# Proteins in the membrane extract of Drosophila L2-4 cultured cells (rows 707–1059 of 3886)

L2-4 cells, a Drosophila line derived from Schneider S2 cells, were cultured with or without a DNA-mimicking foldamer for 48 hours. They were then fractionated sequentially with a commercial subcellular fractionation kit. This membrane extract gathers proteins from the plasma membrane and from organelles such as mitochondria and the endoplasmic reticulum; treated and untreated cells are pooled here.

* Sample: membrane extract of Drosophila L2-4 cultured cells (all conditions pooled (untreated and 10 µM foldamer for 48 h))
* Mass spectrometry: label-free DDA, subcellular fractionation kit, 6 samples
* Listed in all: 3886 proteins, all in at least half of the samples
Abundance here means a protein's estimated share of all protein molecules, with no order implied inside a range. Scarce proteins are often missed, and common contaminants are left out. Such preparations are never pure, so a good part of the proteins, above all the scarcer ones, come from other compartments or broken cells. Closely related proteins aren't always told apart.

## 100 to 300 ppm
* 26-29-p, 26-29kD-proteinase [Q9V3U6]
* Aats-leu, Leucyl-tRNA synthetase [Q9VZ82]
* Acat1, Acetyl-CoA acetyltransferase 1, isoform A [Q9W3N9]
* AcCoAS, Acetyl-coenzyme A synthetase [Q9VP61]
* Acox1, Acyl-coenzyme A oxidase 1 [Q7KML2]
* Act42A, Actin-42A [P02572]
* Actn, Alpha-actinin, sarcomeric [P18091]
* AdSL, Adenylosuccinate lyase [Q9VEP6]
* AIMP2, Probable aminoacyl tRNA synthase complex-interacting multifunctional protein 2 [Q9VUR3]
* Alg-2, Apoptosis-linked gene-2 [A8Y589]
* alph, Alphabet, isoform A [Q9VAK1]
* alpha-KGDHC, Dihydrolipoyllysine-residue succinyltransferase component of 2-oxoglutarate dehydrogenase complex, mitochondrial [Q9VGQ1]
* alphaSnap, Alpha-soluble NSF attachment protein [Q23983]
* Amun, Amun, isoform A [Q9VYV4]
* anon-35F/36A, NIF3-like protein 1 [Q9NK57]
* anon-37B-2, Calcium load-activated calcium channel [Q9VJ11]
* anon-EST:Posey113, Uncharacterized protein, isoform B [M9PGD7]
* anon-WO0118547.80, FI21342p1 [Q9VJZ1]
* anon2A5, RE28913p [Q9VES8]
* AP-1-2beta, AP complex subunit beta [Q24253]
* AP-2alpha, AP-2 complex subunit alpha [P91926]
* Ar3, BcDNA.GH10614 [Q9Y112]
* Aralar, Electrogenic aspartate/glutamate antiporter Aralar, mitochondrial [Q9VA73]
* Arc2, Activity-regulated cytoskeleton associated protein 2 [Q7JV70]
* Arf6, ADP-ribosylation factor 6 [P40946]
* ArfGAP3, ADP-ribosylation factor GTPase activating protein 3, isoform E [M9PGG0]
* ArgRS, Probable arginine--tRNA ligase, cytoplasmic [Q9VXN4]
* Arl2, ADP-ribosylation factor-like protein 2 [Q06849]
* Arl8, ADP-ribosylation factor-like protein 8 [Q9VHV5]
* Arp1, Actin-related protein 1 [P45889]
* Arp2, Actin-related protein 2 [P45888]
* Arpc2, Actin-related protein 2/3 complex subunit 2 [Q9VIM5]
* Art8, Arginine methyltransferase 8 [Q8SX32]
* Atg8a, Autophagy-related 8a, isoform A [Q9W2S2]
* Atox1, Antioxidant 1 copper chaperone, isoform A [Q95RR1]
* ATPsynCF6, ATP synthase-coupling factor 6, mitochondrial [Q24407]
* ATPsynE, ATP synthase subunit e, mitochondrial [O77134]
* ATPsynG, ATP synthase subunit [Q9VKM3]
* Bap55, Brahma associated protein 55kD [Q7K012]
* BcDNA:RH61042, FI09328p [Q8IQ94]
* beta-PheRS, Phenylalanine--tRNA ligase beta subunit [Q9VCA5]
* blp, Mitochondrial import inner membrane translocase subunit Tim16 [Q9VF08]
* BVR, TA01656p1 [Q9VH72]
* CAH3, Carbonic anhydrase 3, isoform A [Q9W3C8]
* CalpA, Calpain-A [Q11002]
* CanB2/CanB, Calcineurin subunit B type 2 [Q24214]
* Cand1, Cullin-associated NEDD8-dissociated protein 1 [Q9VKY2]
* cass, Apoptosis inhibitor 5 homolog [Q9V431]
* Cdc37, Hsp90 co-chaperone Cdc37 [Q24276]
* Cdk1, Cyclin-dependent kinase 1 [P23572]
* CG10038, FAM172 family protein homolog CG10038 [Q95RN0]
* CG10417, Probable protein phosphatase CG10417 [Q7K4Q5]
* CG10616, Protein odr-4 homolog [Q9VTX8]
* CG11583, Ribosome biogenesis protein BRX1 homolog [Q9VZE6]
* CG11779-RB, Mitochondrial import inner membrane translocase subunit TIM44 [Q9VDZ8]
* CG12321-RA, Proteasome assembly chaperone 2 [Q9VEC2]
* CG1307, Probable peptidyl-tRNA hydrolase 2 [O97067]
* CG13096, Ribosomal L1 domain-containing protein CG13096 [Q9VLK2]
* CG13621, BolA-like protein DDB_G0274169 [Q9VC53]
* CG13926, Protein OPI10 homolog [Q9W0C7]
* CG1542, Probable rRNA-processing protein EBP2 homolog [Q9V9Z9]
* CG15684, Oxysterol-binding protein [A0A0B4JDG2]
* CG1598, ATPase ASNA1 homolog [Q7JWD3]
* CG17202, c-Myc-binding protein homolog [Q9VG76]
* CG17931, Putative SERF-like protein [Q9VEW2]
* CG30291, CDK5RAP3 protein homolog [Q95SK3]
* CG31063, Uridine diphosphate glucose pyrophosphatase NUDT14 [Q9VB64]
* CG3209-RA, Glycerol-3-phosphate acyltransferase 4, isoform E [A0A0B4LHH1]
* CG32920, RE23139p1 [Q9VEC8]
* CG3364, GH17623p [Q7K332]
* CG3760, Protein CDV3 homolog [Q8MMC4]
* CG3961-RD, Arachidonate--CoA ligase [E2QCY2]
* CG4646, UPF0587 protein CG4646 [A1Z9A2]
* CG4829-RA, Uncharacterized protein, isoform D [A8JV25]
* CG5044-RB, 3-hydroxyisobutyryl-CoA hydrolase, mitochondrial [Q960K8]
* CG5484-RB, Protein YIF1 [Q8IMR3]
* CG5532, Transmembrane protein 14 homolog [Q9W1K0]
* CG5721, Armadillo repeat-containing protein 6 homolog [Q7K486]
* CG5969, Vacuolar ATPase assembly integral membrane protein VMA21 homolog [Q9VPE4]
* CG6693, J domain-containing protein CG6693 [Q9VGR7]
* CG6724, Ribosome biogenesis protein WDR12 homolog [Q9VKQ3]
* CG7483, Eukaryotic initiation factor 4A-III [Q9VHS8]
* CG7639, SAM50-like protein CG7639 [Q9V784]
* CG8306, Putative fatty acyl-CoA reductase CG8306 [Q960W6]
* CG8635, Zinc finger CCCH domain-containing protein 15 homolog [Q7JWR9]
* CG8728-RA, Alpha-MPP [Q7K3W2]
* Chmp1, Charged multivesicular body protein 1, isoform A [Q95SH2]
* cib, Ciboulot, isoform A [O97428]
* CK02656, Uncharacterized protein, isoform B [Q9VPJ9]
* Cka, Connector of kinase to AP-1, isoform G [M9PF42]
* CkIIbeta, Casein kinase II subunit beta [P08182]
* clu, Protein clueless [A1ZAB5]
* CNPYb, Canopy b [Q9VVW7]
* Coa7, Cytochrome c oxidase assembly factor 7 homolog [Q9W5N0]
* Coprox, Oxygen-dependent coproporphyrinogen-III oxidase [Q9V3D2]
* COX7A, Cytochrome c oxidase subunit 7A, mitochondrial [Q9VHS2]
* CRIF, 39S ribosomal protein L59, mitochondrial [Q9VP13]
* Cse1, Exportin-2 [Q9XZU1]
* CSN5, COP9 signalosome subunit 5, isoform B [A0A0B4KHM2]
* CtBP, C-terminal binding protein, isoform I [A0A0B4KFX5]
* Cyp6d4, Probable cytochrome P450 6d4 [Q9VCW1]
* cype, Cyclope, isoform A [Q9VMS1]
* Cypl, Peptidyl-prolyl cis-trans isomerase [Q9W0Q2]
* D2hgdh, D-2-hydroxyglutarate dehydrogenase, mitochondrial [Q7K511]
* Dhod, Dihydroorotate dehydrogenase (quinone), mitochondrial [P32748]
* Dhrs4, Dehydrogenase/reductase 4 [Q9VRJ4]
* Dic1, BcDNA.GH02431 [Q9Y166]
* Dlc90F, Dynein light chain Tctex-type [Q94524]
* Dmel\CG10565, DnaJ homolog subfamily C member 2 [Q9VP77]
* Dmel\CG1092, RE36666p [Q9VMZ9]
* Dmel\CG11151, GEO07753p1 [Q9VY92]
* Dmel\CG11444, GM14292p [Q9W4J4]
* Dmel\CG12279, Sulfurtransferase [Q9VG33]
* Dmel\CG1236, Glyoxylate reductase/hydroxypyruvate reductase [Q8I725]
* Dmel\CG12909, CG12909 protein [Q7K0D3]
* Dmel\CG1309, GH07444p [Q9VZF1]
* Dmel\CG13603, GH22341p [Q9VCF1]
* Dmel\CG1371, Nodal modulator 3 [A1Z843]
* Dmel\CG1572, LD04844p [Q9VYX8]
* Dmel\CG18178, GH03795p [Q9VT38]
* Dmel\CG1902, SD04017p [Q7K1M4]
* Dmel\CG1907, Mitochondrial 2-oxoglutarate/malate carrier protein [Q9VAJ9]
* Dmel\CG2004, LD10016p [Q9W3C3]
* Dmel\CG32576, Uncharacterized protein, isoform A [Q8IR19]
* Dmel\CG3702, LP05054p [Q9VQX6]
* Dmel\CG4390, S-formylglutathione hydrolase [Q9VDP9]
* Dmel\CG5510, RE50040p [Q9VCC2]
* Dmel\CG5934, GEO08385p1 [Q9VB51]
* Dmel\CG5958, MIP26555p1 [Q9VM12]
* Dmel\CG6567, palmitoyl-protein hydrolase [Q9VGV9]
* Dmel\CG6805, Uncharacterized protein, isoform B [A0A0B4K7D8]
* Dmel\CG6878, Protein MGR2 homolog [Q9VUM2]
* Dmel\CG6937, RRM domain-containing protein [Q9VCY1]
* Dmel\CG6983, Adipose-secreted signaling protein [Q9VSK4]
* Dmel\CG7054, GH14779p [Q9VD02]
* Dmel\CG7272, Sugar transporter SWEET [Q9VUN8]
* Dmel\CG8003, LD35289p [Q9VTB0]
* Dmel\CG8545, LD11307p [A1Z909]
* Dmel\CG9344, U6 snRNA-associated Sm-like protein LSm6 [Q9W2P5]
* Dmel\CG9752, Queuosine salvage protein [Q9W2I2]
* Dmel\CG9953, Serine protease K12H4.7 [Q9VS02]
* DnaJ-1, DnaJ protein homolog 1 [Q24133]
* dpa, DNA replication licensing factor MCM4 [Q26454]
* Dph5, Diphthine methyl ester synthase [Q8IN02]
* drk, Growth factor receptor-bound protein 2 [Q08012]
* EG:140G11.5, Thioredoxin domain-containing protein 17 [Q9U1K7]
* Egm, Complex I assembly factor Egm, mitochondrial [Q5U117]
* eIF-1A, Eukaryotic translation initiation factor 4C [Q9VEA1]
* eIF5, Eukaryotic translation initiation factor 5 [Q9VXK6]
* Elf, Eukaryotic translation release factor 3, isoform C [M9PD08]
* EloC, Elongin-C [Q7JWD6]
* Elp6, Elongator complex protein 6 [Q9VFW4]
* EndoGI, Endonuclease G inhibitor, isoform A [Q9V3V9]
* Etf-QO, Electron transfer flavoprotein-ubiquinone oxidoreductase [Q7JWF1]
* Fdx2, Adrenodoxin-like protein 2, mitochondrial [Q8SZA8]
* FeCh, Ferrochelatase, mitochondrial [Q9V9S8]
* Fer1HCH, Ferritin heavy chain [Q7KRU8]
* flr, Actin-interacting protein 1 [Q9VU68]
* gammaCOP, Coatomer subunit gamma [Q8I0G5]
* gammaSnap1, Gamma-soluble NSF attachment protein [Q9U6R9]
* Gclm, GCS light chain [Q9VCW6]
* Gfat2, Glutamine--fructose-6-phosphate transaminase (isomerizing) [Q9VAW3]
* Gp210, Nuclear pore membrane glycoprotein 210 [A1Z6H7]
* GS, Glutamate synthase (NADH) [Q9VVA4]
* Gs1l, Probable pseudouridine-5'-phosphatase [Q94529]
* GstE13, Glutathione S transferase E13, isoform A [Q7JVI6]
* GstE7, Glutathione S transferase E7 [A1ZB72]
* GstO2, Glutathione S transferase O2, isoform B [Q9VSL4]
* GstT2, Glutathione S transferase T2 [A1Z7X7]
* Hacl, 2-hydroxyacyl-CoA lyase [Q7K3B7]
* Hat1, Histone acetyltransferase type B catalytic subunit [Q0KIB3]
* His2A, Histone H2A [P84051]
* Hmgs, 3-hydroxy-3-methylglutaryl coenzyme A synthase [Q7K4Q9]
* HmgZ, High mobility group protein Z [Q06943]
* Hrd3, HMG-coA reductase degradation 3, isoform A [Q9V415]
* Hsc70-1, Heat shock 70 kDa protein cognate 1 [P29843]
* Hsdl2, Hydroxysteroid dehydrogenase-like protein 2 [Q9VB10]
* ics, Icarus, isoform A [Q9V428]
* Indy, Protein I'm not dead yet [Q9VVT2]
* Ipo9, Importin-9 [Q9VGP4]
* Irp-1B, Citrate hydro-lyase [Q9VGZ3]
* jagn, Protein jagunal [Q7K1V5]
* janA, Sex-regulated protein janus-A [P20348]
* Jra, Transcription factor Jra [P18289]
* kcc, Kazachoc, isoform D [Q8MLQ5]
* Klp61F, Kinesin-like protein Klp61F [P46863]
* kst, Karst, isoform E [A8JNJ6]
* Lamtor4, Ragulator complex protein LAMTOR4 homolog [Q9VZL6]
* larp, La-related protein 1 [Q9VAW5]
* Letm1, Mitochondrial proton/calcium exchanger protein [P91927]
* lig, Protein lingerer [Q86S05]
* Lon, Lon protease homolog, mitochondrial [Q7KUT2]
* LSm-4-RB, U6 snRNA-associated Sm-like protein LSm4 [Q9VKW8]
* LSm1, U6 snRNA-associated Sm-like protein LSm1 [Q9W2K2]
* LSm3, U6 snRNA-associated Sm-like protein LSm3 [Q8IMX8]
* LSm7, U6 snRNA-associated Sm-like protein LSm7 [Q9VJI7]
* Mal-B2, Alpha-glucosidase [Q8IPA2]
* Map205, 205 kDa microtubule-associated protein [P23226]
* MAPk-Ak2, MAP kinase-activated protein kinase 2 [P49071]
* mbf1, Multiprotein Bridging Factor 1 [Q9XZ03]
* Mcm2, DNA replication licensing factor Mcm2 [P49735]
* Mecr, Enoyl-[acyl-carrier-protein] reductase, mitochondrial [Q9V6U9]
* MED30, Mediator of RNA polymerase II transcription subunit 30 [Q9W0P3]
* Mic26-27, MICOS complex subunit [Q9VEY5]
* MRP, Multidrug-Resistance like protein 1, isoform H [Q7KTC4]
* mRpL12, GM03767p [Q9VSR5]
* mRpL17, 39S ribosomal protein L17, mitochondrial [Q9W0S6]
* mRpL18, Large ribosomal subunit protein uL18m [Q7JVK1]
* mRpL24, Large ribosomal subunit protein uL24m [Q9VMY1]
* mRpL37, Large ribosomal subunit protein mL37 [Q9VGW9]
* mRpL38, Mitochondrial ribosomal protein L38 [Q9VY48]
* mRpL39, Large ribosomal subunit protein mL39 [Q9VUJ0]
* mRpL40, Mitochondrial ribosomal protein L40 [Q9VGP7]
* mRpS10, Small ribosomal subunit protein uS10m [Q9VFB2]
* mRpS17, GEO07594p1 [Q9W199]
* mRpS22, GH07821p [Q9VAY9]
* mRpS30, GH05406p [Q9VXP3]
* mRpS33, Small ribosomal subunit protein mS33 [Q9VEV5]
* mt:Cyt-b, Cytochrome b [P18935]
* mts, Serine/threonine-protein phosphatase PP2A [P23696]
* muc, Dihydrolipoamide acetyltransferase component of pyruvate dehydrogenase complex [Q9VM14]
* Naa40, N-alpha-acetyltransferase 40 [Q9VAI4]
* Naxd, ATP-dependent (S)-NAD(P)H-hydrate dehydratase [Q9VVW8]
* nclb, Periodic tryptophan protein 1 homolog [A1Z8D0]
* ND-42, NADH dehydrogenase [ubiquinone] 1 alpha subcomplex subunit 10, mitochondrial [P91929]
* ND-49, Complex I-49kD [Q9V4E0]
* ND-ACP, Acyl carrier protein, mitochondrial [Q94519]
* ND-B12, Complex I-B12 [Q9W2E8]
* ND-B14, Complex I-B14 [Q7JZK1]
* ND-B17, Complex I-B17 [Q9V3W2]
* ND-B17.2, NADH dehydrogenase [ubiquinone] 1 alpha subcomplex subunit 12 [Q9VQD7]
* ND-PDSW, NADH dehydrogenase [ubiquinone] 1 beta subcomplex subunit 10 [Q9VQR2]
* Nfs1, Cysteine desulfurase, mitochondrial [Q9VKD3]
* nmd, GH08677p [Q9VL02]
* Nmd3, 60S ribosomal export protein NMD3 [O46050]
* Non2, LD45195p [Q9VZY0]
* Nop60B, H/ACA ribonucleoprotein complex subunit 4 [O44081]
* NP15.6, Complex I-ESSS [Q9V3L7]
* Ns1, Guanine nucleotide-binding protein-like 3 homolog [Q8MT06]
* Nsf2, Vesicle-fusing ATPase 2 [P54351]
* Nsun2, tRNA (cytosine(34)-C(5))-methyltransferase [Q9W4M9]
* Nt5a, 5'-nucleotidase domain-containing protein 1 [X2JCB6]
* Nt5b, 5' nucleotidase B, isoform E [Q9VWV4]
* O-fut1, GDP-fucose protein O-fucosyltransferase 1 [Q9V6X7]
* Opa1, Dynamin-like 120 kDa protein, mitochondrial [A0A0B4LFB8]
* Orct, Organic cation transporter protein [Q9VCA2]
* Ote, Otefin [P20240]
* p24-1, P24-related-1, isoform A [Q9VYT6]
* p47, NSFL1 cofactor p47 [Q7K3Z3]
* P58IPK, LD25575p [Q9VHA8]
* Pax, Paxillin [Q9VIX3]
* pch2, LD24646p [Q8SX76]
* Pdcd4, Programmed cell death protein 4 [Q9VY91]
* Pect, CTP:phosphoethanolamine cytidylyltransferase [Q9VK25]
* Pfdn1, GEO07746p1 [Q9VMH8]
* pit, Probable ATP-dependent RNA helicase pitchoune [Q9VD51]
* Plap, Phospholipase A2 activator protein, isoform A [Q9VPY2]
* PMCA, Calcium-transporting ATPase [Q59DP9]
* PpD3, Protein-serine/threonine phosphatase [Q9VH81]
* Prp19, Pre-mRNA-processing factor 19 [Q7KLW9]
* ps, RNA-binding protein Pasilla [A0A0B4KGY6]
* Psat, Phosphoserine aminotransferase [Q9VAN0]
* PSMG1, Proteasome assembly chaperone 1 [Q9VNI4]
* Ptcd3, Small ribosomal subunit protein mS39 [A1Z9A8]
* pzg, LD15904p [Q9VP57]
* r-l, Uridine 5'-monophosphate synthase [Q01637]
* Rab35, LD21953p [Q9W5X0]
* Rab5, Ras-related protein Rab5 [Q9V3I2]
* Rab8, LD44762p [O18338]
* RanBP3, Ran binding protein 3, isoform B [A0A0B4KGQ0]
* Rap2l, Small monomeric GTPase [O96692]
* Ras64B, Ras-like protein 2 [P04388]
* Rbp2, Eukaryotic translation initiation factor 4H1, isoform C [Q7KUX7]
* rept, RuvB-like helicase 2 [Q9V3K3]
* RfC38, Replication factor C 38kD subunit, isoform A [Q9U9Q1]
* RfC4, Replication factor C subunit 2 [P53034]
* robl, Dynein light chain roadblock [Q7KMS3]
* Rpb8, DNA-directed RNA polymerases I, II, and III subunit RPABC3 [Q9VNZ3]
* RpLP0-like, Ribosome assembly factor mrt4 [Q7K1Q7]
* Rpn13, Proteasomal ubiquitin receptor ADRM1 homolog [Q7K2G1]
* RpS21, Small ribosomal subunit protein eS21 [O76927]
* Rrp40, Exosome complex component RRP40 [Q8IPX7]
* Rtnl1, Reticulon-like protein [Q9VMV9]
* rump, FI21236p1 [Q9VHC7]
* S6k, Ribosomal protein S6 kinase [Q94533]
* Sac1, Phosphatidylinositol-3-phosphatase SAC1 [Q9W0I6]
* san, Probable N-acetyltransferase san [Q9NHD5]
* Scot, Succinyl-CoA:3-ketoacid-coenzyme A transferase, mitochondrial [Q9W058]
* ScpX, Acetyl-CoA C-myristoyltransferase [Q9VJ43]
* SdhB, Succinate dehydrogenase [ubiquinone] iron-sulfur subunit, mitochondrial [P21914]
* SdhC, Succinate dehydrogenase cytochrome b560 subunit, mitochondrial [Q9VGS3]
* Sec31, Secretory 31, isoform A [A1Z7J7]
* Sec63, RE14391p [Q9VS57]
* Sep15, CG7484 protein [Q9VVJ7]
* Septin1, Septin-1 [P42207]
* Septin2, Septin-2 [P54359]
* Slbp, Histone RNA hairpin-binding protein [Q9VAN6]
* slgA, Proline dehydrogenase [A4V4U5]
* SmB, Small nuclear ribonucleoprotein-associated protein B [Q05856]
* SmD2, Probable small nuclear ribonucleoprotein Sm D2 [Q9VI10]
* snf, U1 small nuclear ribonucleoprotein A [P43332]
* Snx1, FI18122p1 [Q9VQQ6]
* Snx3, Sorting nexin-3 [Q9VG51]
* Snx6, Sorting nexin [Q9VLQ9]
* Spase12, Signal peptidase complex subunit 1 [Q9VAL0]
* SpdS, Spermidine synthase, isoform A [Q9VHA1]
* Sply, Sphingosine-1-phosphate lyase [Q9V7Y2]
* Spn42Da, IP16419p [Q7K8Y3]
* Sps1, Inactive selenide, water dikinase-like protein [O18373]
* Spt-I, Serine palmitoyltransferase 1 [Q6NR46]
* Srp54k, Signal recognition particle 54 kDa protein [Q9V3D9]
* Srp68, Signal recognition particle subunit SRP68 [Q9VSS2]
* Srp72, Signal recognition particle subunit SRP72 [Q9VDK7]
* SrpRalpha, Signal recognition particle receptor subunit alpha homolog [Q9U5L1]
* Ssadh, Succinate-semialdehyde dehydrogenase [Q9VBP6]
* Ssu72, Protein-serine/threonine phosphatase [Q9VWE4]
* sturkopf, Lipid droplet-associated hydrolase [Q9W0H3]
* sw, Cytoplasmic dynein 1 intermediate chain [Q24246]
* Syx1A, Syntaxin-1A [Q24547]
* Tango9, LP09696p [Q9VGF5]
* Tap42, LD07294p [Q9VJZ5]
* tmod, FI18705p1 [O46231]
* Tom20, LD34461p [Q95RF6]
* TORIP, LD31235p [Q9VW40]
* Tpi, Triosephosphate isomerase [P29613]
* TppII, Tripeptidyl-peptidase 2 [Q9V6K1]
* tral, GH08269p [Q9VTZ0]
* Trmt112, Multifunctional methyltransferase subunit TRM112-like protein [Q9VP65]
* trsn, Component 3 of promoter of RISC [Q7JVK6]
* Ts, Thymidylate synthase [O76511]
* tsu, RNA-binding protein 8A [Q9V535]
* ttm50, Mitochondrial import inner membrane translocase subunit TIM50-C [Q9W4V8]
* UbcE2M, Nedd8-conjugating enzyme UbcE2M [Q9VSF3]
* Ubqn, Ubiquilin-like protein [Q9VWD9]
* uex, Unextended protein [A0A0B7P9G0]
* Vha100-1, V-type proton ATPase subunit a [Q9XZ10]
* Vha16-1, V-type proton ATPase 16 kDa proteolipid subunit c [P23380]
* vib, MIP08680p [Q9VDY8]
* vig, LD07162p [Q9V426]
* vimar, GTPase-GDP dissociation stimulator vimar [A1Z6S7]
* Vps26, Vacuolar protein sorting-associated protein 26 [Q9W552]
* Vps35, Vacuolar protein sorting-associated protein 35 [Q7KVL7]
* Vps4, Vesicle-fusing ATPase [Q9Y162]
* Vps60, Charged multivesicular body protein 5 [Q9VVI9]
* Wbp2, WW domain binding protein 2, isoform F [M9PFH0]
* wol, Dolichyl-phosphate beta-glucosyltransferase [Q9VLQ1]
* Yip1d1, Protein YIPF [Q9VK46]
* Ykt6, LD34211p [Q9W3M8]
* ZAP3, ZAP3, isoform C [Q9W2Y5]
* Zasp52, PDZ and LIM domain protein Zasp [A1ZA47]
* zetaCOP, NADH-cytochrome b5 reductase [Q9I7R1]
* Zip99C, Zinc transporter ZIP13 homolog [Q9VAF0]
* Zpr1, Zinc finger protein ZPR1 [Q9W379]